**Proteins secreted into liquid medium by Arabidopsis thaliana seedlings without added salt**

Arabidopsis thaliana seedlings were grown alone for five days in liquid plant nutrient medium with no added NaCl. Proteins were recovered from the filtered culture medium, so the list describes what the seedlings release into their surroundings rather than what their tissues contain. This culture is the plant-only reference for co-cultures with the growth-promoting fungus Trichoderma harzianum.

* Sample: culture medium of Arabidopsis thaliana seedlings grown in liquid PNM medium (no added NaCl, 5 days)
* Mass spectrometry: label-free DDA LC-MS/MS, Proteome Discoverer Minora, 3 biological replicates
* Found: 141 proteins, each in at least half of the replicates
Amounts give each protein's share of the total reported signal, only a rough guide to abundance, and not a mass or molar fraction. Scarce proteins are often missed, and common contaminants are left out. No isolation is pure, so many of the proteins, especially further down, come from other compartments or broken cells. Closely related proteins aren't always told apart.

gene	accession	protein_name	share (ppm)	found_in	known_location
PER34	Q9SMU8	Peroxidase 34	450000	3/3	secreted and vacuole
ACT4	P53494	Actin-4	18000	3/3	cytoplasm and cytoskeleton
ML3	Q9FF98	MD-2-related lipid-recognition protein 3	14000	3/3	vacuole and endoplasmic reticulum
T26J12.3	O49297	At1g23205	8000	3/3	
LTP6	F4IXC6	Non-specific lipid-transfer protein	3500	2/3	
rbcL	O03042	Ribulose bisphosphate carboxylase large chain	3500	3/3	plastid and chloroplast
ENODL2	Q9T076	Early nodulin-like protein 2	3500	3/3	cell membrane
CRK9	O65469	Putative cysteine-rich receptor-like protein kinase 9	2900	3/3	secreted
At1g75040	P28493	Pathogenesis-related protein 5	2900	3/3	secreted and extracellular space
PCAP1	Q96262	Plasma membrane-associated cation-binding protein 1	2900	3/3	cell membrane and cytoplasm
LTP2	Q9S7I3	Non-specific lipid-transfer protein 2	2700	3/3	
H2AV	O23628	Histone H2A variant 1	2000	3/3	nucleus and chromosome
LTPG31	Q8VYI9	Non-specific lipid transfer protein GPI-anchored 31	2000	3/3	cell membrane
LEC	Q9LJR2	Lectin-like protein LEC	1800	3/3	secreted and extracellular space
GER3	P94072	Germin-like protein subfamily 3 member 3	1600	2/3	secreted and extracellular space
PER52	Q9FLC0	Peroxidase 52	1500	3/3	secreted
At3g55800	P46283	Sedoheptulose-1,7-bisphosphatase, chloroplastic	1400	3/3	plastid and chloroplast
BAM5	P25853	Beta-amylase 5	1300	3/3	cytoplasm
At2g44920	O22160	Thylakoid lumenal 15 kDa protein 1, chloroplastic	1200	3/3	plastid and chloroplast
CCaP1	Q9SXE9	Cytosolic calcium-binding protein 1	1100	3/3	cytoplasm and cytosol
CSD1	P24704	Superoxide dismutase [Cu-Zn] 1	1100	3/3	cytoplasm and cytosol
CPN20	O65282	20 kDa chaperonin, chloroplastic	1100	2/3	plastid and chloroplast
GAPC1	P25858	Glyceraldehyde-3-phosphate dehydrogenase GAPC1, cytosolic	1100	3/3	cytoplasm and nucleus
At1g09310	Q9ZPZ4	T31J12.3 protein	1000	3/3	
At1g78830	Q9ZVA2	EP1-like glycoprotein 2	830	2/3	secreted and cell wall
GAPCP1	Q9SAJ6	Glyceraldehyde-3-phosphate dehydrogenase GAPCP1, chloroplastic	820	3/3	plastid and chloroplast
CAM6	Q03509	Calmodulin-6	810	3/3	
At2g44790	O80517	Uclacyanin-2	780	3/3	cell membrane
PAC1	O81148	Proteasome subunit alpha type-4-A	730	3/3	cytoplasm and nucleus
DIR1-LIKE	Q9LV65	At5g48490	730	3/3	
PDCB1	Q9FNQ2	PLASMODESMATA CALLOSE-BINDING PROTEIN 1	720	3/3	cell membrane and cell junction
AED3	O04496	Aspartyl protease AED3	710	3/3	secreted and extracellular space
CRRSP38	Q9LRJ9	Cysteine-rich repeat secretory protein 38	710	2/3	secreted
ENODL15	Q9SZ51	Early nodulin-like protein 15	700	2/3	cell membrane
HA2	F4JPJ7	Plasma membrane ATPase	700	3/3	
ENODL14	Q9SK27	Early nodulin-like protein 14	660	3/3	cell membrane
MDH1	P93819	Malate dehydrogenase 1, cytoplasmic	660	3/3	cytoplasm
CDC48A	P54609	Cell division control protein 48 homolog A	630	3/3	nucleus and cytoplasm
PRXIIE	Q949U7	Peroxiredoxin-2E, chloroplastic	610	3/3	plastid and chloroplast
At1g23190	O49299	Probable phosphoglucomutase, cytoplasmic 1	580	3/3	cytoplasm
PPA6	Q9LXC9	Soluble inorganic pyrophosphatase 6, chloroplastic	570	3/3	plastid and chloroplast
SBT1.7	O65351	Subtilisin-like protease SBT1.7	560	2/3	secreted and cell wall
LFNR1	Q9FKW6	Ferredoxin--NADP reductase, leaf isozyme 1, chloroplastic	550	3/3	plastid and chloroplast
PELPK1	Q9LXB8	Protein PELPK1	550	3/3	secreted and cell wall
FAD-OXR	Q9SUC6	Berberine bridge enzyme-like 22	530	3/3	secreted and cell wall
SERPIN1	A0A1P8API2	Serine protease inhibitor (SERPIN) family protein	530	3/3	
FBA8	Q9LF98	Fructose-bisphosphate aldolase 8, cytosolic	520	3/3	cytoplasm and cytosol
METK4	Q9LUT2	S-adenosylmethionine synthase 4	520	2/3	cytoplasm
A1	P0DH99	Elongation factor 1-alpha 1	510	3/3	cytoplasm
KIN2	P31169	Stress-induced protein KIN2	500	3/3	
At5g33355	Q3E8R5	Defensin-like protein 207	500	2/3	secreted
At1g07660	P59259	Histone H4	490	3/3	nucleus and chromosome
PSBP1	Q42029	Oxygen-evolving enhancer protein 2-1, chloroplastic	470	3/3	plastid and chloroplast
CPN60B1	P21240	Chaperonin 60 subunit beta 1, chloroplastic	460	3/3	plastid and chloroplast
ENO2	P25696	Bifunctional enolase 2/transcriptional activator	450	3/3	cytoplasm and cytosol
APS1	P55228	Glucose-1-phosphate adenylyltransferase small subunit, chloroplastic	450	3/3	plastid and chloroplast
PETs	Q9SZD6	Polyprotein of EF-Ts, chloroplastic	440	2/3	plastid and chloroplast
HSP70-10	Q9LDZ0	Heat shock 70 kDa protein 10, mitochondrial	400	3/3	mitochondrion
At2g07698	F4IMB5	ATPase, F1 complex, alpha subunit protein	380	3/3	
PER22	P24102	Peroxidase 22	370	3/3	secreted and vacuole
BXL4	Q9FLG1	Beta-D-xylosidase 4	360	3/3	secreted
PPC2	Q5GM68	Phosphoenolpyruvate carboxylase 2	360	3/3	cytoplasm
ARP2	P22738	Large ribosomal subunit protein uL3y	330	3/3	cytoplasm
At5g06290	Q9C5R8	2-Cys peroxiredoxin BAS1-like, chloroplastic	330	3/3	plastid and chloroplast
LOX2	P38418	Lipoxygenase 2, chloroplastic	300	3/3	plastid and chloroplast
PAA1	O81146	Proteasome subunit alpha type-6-A	300	3/3	cytoplasm and nucleus
PDCB4	Q93V72	PLASMODESMATA CALLOSE-BINDING PROTEIN 4	280	2/3	cell membrane and cell junction
CAM1	P0DH95	Calmodulin-1	280	3/3	cytoplasm and cell membrane
PGLP1B	P0DKC4	Phosphoglycolate phosphatase 1B, chloroplastic	280	3/3	plastid and chloroplast
HEMC	Q43316	Porphobilinogen deaminase, chloroplastic	260	2/3	plastid and chloroplast
ALP	A8MQZ1	Aleurain-like protease	240	3/3	
GPX6	O48646	Probable phospholipid hydroperoxide glutathione peroxidase 6, mitochondrial	230	3/3	mitochondrion
LTP8	Q9ZPW9	Non-specific lipid-transfer protein 8	230	3/3	
PATL1	Q56WK6	Patellin-1	230	2/3	membrane and cytoplasm
LOS1	Q9ASR1	Elongation factor 2	220	3/3	cytoplasm
CHI	O24603	Endochitinase CHI	220	3/3	
E13L3	A0A1P8BHI7	Glucan endo-1,3-beta-glucosidase-like protein 3	210	3/3	
TOC159	O81283	Translocase of chloroplast 159, chloroplastic	210	2/3	plastid and chloroplast
GLDP1	Q94B78	Glycine dehydrogenase (decarboxylating) 1, mitochondrial	210	3/3	mitochondrion
MTE17.16	Q9FJ65	Bifunctional inhibitor/lipid-transfer protein/seed storage 2S albumin superfamily protein	210	3/3	
DBP	O80837	Remorin	200	2/3	
PAB2	P42731	Polyadenylate-binding protein 2	200	3/3	cytoplasm and nucleus
AGAL3	Q8VXZ7	Alpha-galactosidase 3	190	3/3	secreted and cell wall
At1g30720	Q9SA87	Berberine bridge enzyme-like 10	180	2/3	secreted and cell wall
At1g29660	Q9C7N5	GDSL esterase/lipase At1g29660	180	3/3	secreted and extracellular space
XYP2	A0A1P8AZB0	Bifunctional inhibitor/lipid-transfer protein/seed storage 2S albumin superfamily protein	170	2/3	
CLPC2	Q9SXJ7	Chaperone protein ClpC2, chloroplastic	170	2/3	plastid and chloroplast
At1g04420	Q8VZ23	NAD(P)-linked oxidoreductase superfamily protein	170	3/3	
RBG7	Q03250	Glycine-rich RNA-binding protein 7	160	3/3	cytoplasm and nucleus
ADP-ribosylation	Q9LYJ3	ADP-ribosylation factor A1B	160	3/3	
RFNR1	Q9M0V6	Ferredoxin--NADP reductase, root isozyme 1, chloroplastic	160	3/3	plastid and chloroplast
FBA1	Q9SJU4	Fructose-bisphosphate aldolase 1, chloroplastic	160	2/3	plastid and chloroplast
PSBO1	P23321	Oxygen-evolving enhancer protein 1-1, chloroplastic	150	3/3	plastid and chloroplast
At4g22505	F4JLV7	Bifunctional inhibitor/lipid-transfer protein/seed storage 2S albumin superfamily protein	150	2/3	
CPK1	Q06850	Calcium-dependent protein kinase 1	150	3/3	peroxisome
RABG3D	Q9C820	Ras-related protein RABG3d	140	3/3	cell membrane
MS2	Q9SRV5	5-methyltetrahydropteroyltriglutamate--homocysteine methyltransferase 2	140	2/3	cytoplasm and cytosol
PER69	Q96511	Peroxidase 69	140	3/3	secreted
CP12-2	Q9LZP9	Calvin cycle protein CP12-2, chloroplastic	140	3/3	plastid and chloroplast
At2g35010	O64764	Thioredoxin O1, mitochondrial	140	3/3	mitochondrion
PDIL2-1	O22263	Protein disulfide-isomerase like 2-1	140	2/3	endoplasmic reticulum
AKR2B	Q29Q26	Ankyrin repeat domain-containing protein 2B	130	2/3	cytoplasm and nucleus
petA	P56771	Cytochrome f	130	2/3	plastid and chloroplast
EMB2360	P42770	Glutathione reductase, chloroplastic	130	3/3	plastid and chloroplast
ELF5A-3	Q9C505	Eukaryotic translation initiation factor 5A-3	130	2/3	
XTH23	Q38910	Probable xyloglucan endotransglucosylase/hydrolase protein 23	120	3/3	secreted and cell wall
At3g61260	Q9M2D8	Uncharacterized protein At3g61260	120	2/3	cell membrane
HSP90-1	P27323	Heat shock protein 90-1	120	3/3	cytoplasm
NDPK3	O49203	Nucleoside diphosphate kinase III, chloroplastic/mitochondrial	120	2/3	plastid and chloroplast
FBA2	Q944G9	Fructose-bisphosphate aldolase 2, chloroplastic	120	3/3	plastid and chloroplast
At5g19510	Q9SCX3	Elongation factor 1-beta 2	110	3/3	
SUS2	Q00917	Sucrose synthase 2	100	2/3	cytoplasm and plastid membrane
COR47	P31168	Dehydrin COR47	95	2/3	
TKL-1	Q8RWV0	Transketolase-1, chloroplastic	82	2/3	plastid and chloroplast
sks5	Q9SGR6	AT1G76160 protein	72	3/3	
CAT3	A0A1P8AWT7	Catalase 3	71	3/3	
TIL	Q9FGT8	Temperature-induced lipocalin-1	65	2/3	cell membrane and cytoplasm
SBT1.4	Q9LVJ1	Subtilisin-like protease SBT1.4	60	2/3	secreted
NAI2	Q9LSB4	TSA1-like protein	60	2/3	endoplasmic reticulum
LYM2	O23006	LysM domain-containing GPI-anchored protein 2	57	2/3	cell membrane
PRF2	Q42418	Profilin-2	56	3/3	cytoplasm and cytoskeleton
PER51	Q9SZE7	Peroxidase 51	54	2/3	secreted
CPN60	P29197	Chaperonin CPN60, mitochondrial	53	3/3	mitochondrion
ALAAT1	F4I7I0	Alanine aminotransferase 1, mitochondrial	52	3/3	mitochondrion
HSP70-5	Q9S9N1	Heat shock 70 kDa protein 5	50	2/3	cytoplasm
At1g29670	A0A1P8ASL8	GDSL-like Lipase/Acylhydrolase superfamily protein	50	3/3	
CEL5	Q2V4L8	Endoglucanase 3	49	3/3	secreted
PGIP2	Q9M5J8	Polygalacturonase inhibitor 2	49	2/3	secreted and cell wall
GSTF7	Q9SRY5	Glutathione S-transferase F7	46	2/3	cytoplasm and cytosol
MRO11.13	Q9FF97	MD-2-related lipid recognition domain-containing protein	46	3/3	
FER	Q9SCZ4	Receptor-like protein kinase FERONIA	45	3/3	cell membrane
At5g58090	Q93Z08	Glucan endo-1,3-beta-glucosidase 6	44	2/3	cell membrane
CYP19-3	Q38867	Peptidyl-prolyl cis-trans isomerase CYP19-3	39	2/3	cytoplasm
REC1	F4HS99	Protein REDUCED CHLOROPLAST COVERAGE 1	39	2/3	nucleus and cytoplasm
At5g07830	Q9FF10	Heparanase-like protein 1	28	2/3	lysosome and secreted
BCA1	P27140	Beta carbonic anhydrase 1, chloroplastic	28	2/3	plastid and chloroplast
F13I12.50	Q9SD73	At3g47000	27	3/3	
SBT3.5	Q9MAP7	Subtilisin-like protease SBT3.5	24	2/3	secreted and cell wall
TUBA5	B9DHQ0	Tubulin alpha-5 chain	22	2/3	cytoplasm and cytoskeleton
TSN2	Q9FLT0	Ribonuclease TUDOR 2	22	2/3	cytoplasm and perinuclear region
At1g03230	Q9ZVS5	Eukaryotic aspartyl protease family protein	20	2/3	

Class III peroxidase PER34 dominates, alongside typical apoplastic and cell-wall proteins such as lipid-transfer proteins, germin-like proteins, early nodulin-like proteins, a pathogenesis-related protein and an MD-2-related lipid-recognition protein. Chloroplast and cytosolic enzymes such as Rubisco, GAPDH and sedoheptulose-bisphosphatase also appear, most likely from damaged or dying cells rather than true secretion.